Mus musculus Protein yippee-like 5 (Ypel5) [P62700]

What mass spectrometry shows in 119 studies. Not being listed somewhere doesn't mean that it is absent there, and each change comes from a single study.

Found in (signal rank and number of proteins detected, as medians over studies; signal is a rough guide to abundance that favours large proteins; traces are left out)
- spinal cord stem cell cultures	#1000 of 7700 (1 study)
- naive CD4+ T cells	#1400 of 3800 (1 study)
- spinal cord macrophages	#2800 of 8400 (1 study)
- cultured microglia	#2600 of 7000 (1 study)
- peritoneal macrophages	#2700 of 6800 (1 study)
- N9 microglia	#2600 of 6300 (1 study)
- forebrain excitatory neurons	#2400 of 4700 (1 study)
- BV-2 cells	#3200 of 8100 (1 study)
- C2C12 myotubes	#2600 of 5300 (2 studies, 770 to 4500)
- adipose tissue	#2900 of 6500 (1 study)
- NSC-34 cells	#2900 of 6300 (1 study)
- splenic red pulp macrophages	#3100 of 6400 (1 study)
- RAW264.7 cells	#2600 of 4500 (2 studies, 1400 to 3800)
- J774A.1 cells	#3000 of 5900 (1 study)
- blood myeloid cells	#3000 of 6000 (1 study)
- Th17 cells	#3100 of 6000 (1 study)
- glomerulus	#3200 of 6200 (2 studies, 2200 to 4100)
- microglia	#3400 of 7000 (5 studies, 2700 to 4000)
- MII oocytes	#3000 of 5200 (2 studies, 2700 to 3200)
- oocytes	#2800 of 4700 (2 studies, 2100 to 3600)
- embryonic stem cells	#3300 of 6300 (2 studies, 1300 to 5400)
- activated CD4+ T cells	#2900 of 4800 (1 study)
- hematopoietic progenitor cells	#3400 of 6600 (1 study)
- heart	#3300 of 6300 (2 studies, 1900 to 4700)
- cortical astrocytes	#3400 of 6500 (1 study)
- Th2 cells	#3700 of 7200 (2 studies, 3600 to 3700)
- NIH-3T3 cells	#3600 of 6800 (1 study)
- hepatoma cells	#4100 of 8600 (1 study)
- pancreatic cancer cells	#3800 of 7100 (1 study)
- cytotoxic T cells	#3700 of 6600 (1 study)
- late 1-cell embryo	#3300 of 5200 (2 studies, 3100 to 3500)
- bone marrow-derived macrophages	#3700 of 6300 (5 studies, 2800 to 5400)
- immortalized bone marrow-derived macrophages	#3700 of 6300 (1 study)
- small cell lung cancer cells	#3600 of 5700 (1 study)
- iKras PDAC cells	#3400 of 5100 (1 study)
- embryonic fibroblasts	#4000 of 6900 (8 studies, middle half 3500 to 4400)
- C2C12 cells	#3800 of 6100 (2 studies, 3400 to 4100)
- lung	#4700 of 9100 (2 studies, 4600 to 4800)
- cancer-associated fibroblasts	#3700 of 5500 (1 study)
- CD4+ T cells	#4200 of 7100 (5 studies, 2900 to 4400)
- late 2-cell embryo	#3600 of 5200 (2 studies, 3500 to 3600)
- round spermatids	#3900 of 6100 (2 studies, 3400 to 4400)
- astrocytes	#4100 of 6800 (2 studies, 3600 to 4600)
- bone marrow inflammatory monocytes	#4100 of 6700 (1 study)
- pancreatic islets	#4600 of 8500 (2 studies, 4400 to 4800)
- CD8+ T cells	#4200 of 6900 (6 studies, 3600 to 4200)
- IMG microglial cells	#4400 of 7700 (2 studies, 4100 to 4700)
- spleen	#4500 of 7800 (4 studies, 3900 to 5100)
- intestinal epithelial cells	#4400 of 7300 (1 study)
- γδT17 cells	#4000 of 6100 (1 study)
- hippocampus	#4300 of 7000 (4 studies, 3300 to 5200)
- cardiac outflow tract	#4200 of 6200 (1 study)
- liver	#4500 of 6900 (12 studies, middle half 3700 to 4800)
- neural progenitor cells	#4300 of 6300 (1 study)
- anterior presomitic mesoderm	#4800 of 7800 (1 study)
- colon	#5200 of 9400 (2 studies, 4500 to 6000)
- MutuDC cells	#4400 of 6400 (1 study)
- somites	#4800 of 7800 (1 study)
- T cells	#4700 of 7400 (1 study)
- Hepa 1-6 cells	#4900 of 7800 (1 study)
- testis	#5500 of 9500 (2 studies, 5100 to 5900)
- spermatogonia	#4800 of 7300 (1 study)
- podocytes	#5000 of 7400 (1 study)
- dorsal root ganglion	#5500 of 8800 (2 studies, 5100 to 5800)
- thoracic aorta	#5200 of 7900 (1 study)
- posterior presomitic mesoderm	#5100 of 7400 (1 study)
- brain	#5200 of 7700 (4 studies, 3400 to 6900)
- B cells	#5200 of 7500 (1 study)
- kidney glomerulus	#6100 of 8800 (1 study)
- glomeruli	#6400 of 9700 (1 study)

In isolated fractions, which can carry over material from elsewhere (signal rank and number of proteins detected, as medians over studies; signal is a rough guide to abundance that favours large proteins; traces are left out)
- C2C12 cells, nucleus	#1200 of 5800 (1 study)

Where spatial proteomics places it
- mitochondrion (UniProt gives nucleus and cytoplasm)	liver

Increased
- rapamycin vs no rapamycin, both with anti-IgM + anti-CD40 + IL-4 — primary B cells from mouse lymph nodes, activated in culture — 2.2× (n=3)
- MYCi361 vs untreated, both activated — primary B cells from mouse lymph nodes — 1.8× (n=3)
- anti-CD40 + IL-4 (40 h) vs naive — B cells purified from lymph nodes of adult C57BL/6 mice — 1.7× (n=3)
- anti-IgM (40 h) vs naive — B cells purified from lymph nodes of adult C57BL/6 mice — 1.6× (n=3)
- 48 h vs 0 h — mouse embryonic stem cell-derived gastruloids — 1.7× (n=3)
- 6-AN/Cys@ZIF-8 (24 h) vs untreated — mouse Hepa1-6 hepatoma cells — 1.5× (n=4)
- Foxn1 overexpression vs GFP control, both in normoxia — cultured mouse keratinocytes co-cultured with dermal fibroblasts — 1.6×
- Foxn1 overexpression vs GFP control, both in hypoxia — cultured mouse keratinocytes co-cultured with dermal fibroblasts — 1.9×
- ischemia-reperfusion injury vs sham, both on control diet — kidney of male mice — 1.7× (n=3)
- hepatocyte-specific Atg7 knockout vs control — cytoplasmic fraction of livers from 3-month-old C57BL/6 mice — 2.2×
- CpG vs mock — MutuDC dendritic cell line from mouse — 1.6× (n=3)
- Psmb7 knockout vs ROSA control knockout, untreated — RAW264.7-Dox-Cas9 mouse macrophage cells with Cas9 induced by doxycycline — 3.5× (n=3)
- Psmb7 knockout vs ROSA control knockout, both stimulated with LPS — RAW264.7-Dox-Cas9 mouse macrophage cells with Cas9 induced by doxycycline — 2.6× (n=3)
- Ube2h conditional knockout vs wild type — sorted blood reticulocytes of mice — 1.4× (n=3)
- Ube2h conditional knockout (Vav1-Cre) vs wild type — sorted blood reticulocytes of mice — 1.6× (n=3)
- Maea conditional knockout (Vav1-Cre) vs wild type — sorted blood reticulocytes of mice — 2× (n=2)

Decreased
- sorafenib vs DMSO — C2C12 mouse myotubes — 1.9× (n=3)
- 120 h vs 0 h — mouse embryonic stem cell-derived gastruloids — 1.7× (n=3)
- treated vs untreated — ileum of mice — 2.6× (n=8)
- 4 weeks vs 1 week of age — kidney of C57BL/6J mice — 1.6× (n=10)
- Tmed6 knockdown vs control — mouse MIN6 pancreatic beta-cells — 2.3× (n=4)
- postnatal day 15 vs day 10 — oocytes isolated from mouse ovaries — 2× (n=6)
- 4 weeks vs 1 week of age — spleen of C57BL/6J mice — 1.6× (n=10)

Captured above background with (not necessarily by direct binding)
- IRSp53-GFP pull-down vs GFP alone, both untreated — anti-GFP pull-downs from mouse CAD cells — quantified only in IRSp53 untreated (n=5)

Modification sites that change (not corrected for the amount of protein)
- S118 phosphorylation (P62700): JAK2 V617F vs wild-type JAK2, both untreated — mouse Ba/F3 pro-B cells expressing JAK2 — 2.3× higher (n=4)